## pfn2a (Profilin) in Danio rerio [Q7ZVJ0]

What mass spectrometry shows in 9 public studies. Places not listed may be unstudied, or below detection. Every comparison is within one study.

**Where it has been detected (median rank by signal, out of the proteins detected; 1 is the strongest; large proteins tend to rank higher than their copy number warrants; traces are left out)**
- PAC2 cells | rank 97 of 6400 (1 study)
- embryo | rank 410 of 3800 (1 study)
- testis | rank 240 of 1100 (1 study)
- liver | rank 570 of 5200 (1 study)
- heart atrium | rank 340 of 830 (1 study)
- medulla oblongata | rank 300 of 580 (1 study)
- telencephalon | rank 340 of 700 (1 study)
- tectum and habenula | rank 420 of 720 (1 study)
- gastrointestinal tract | rank 930 of 1700 (1 study)
- sperm | rank 1700 of 4700 (1 study)

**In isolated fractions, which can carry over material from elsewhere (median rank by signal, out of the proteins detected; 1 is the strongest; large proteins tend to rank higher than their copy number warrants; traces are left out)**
- lens, nucleus | rank 140 of 1500 (1 study)
- lens, cortex | rank 210 of 1600 (1 study)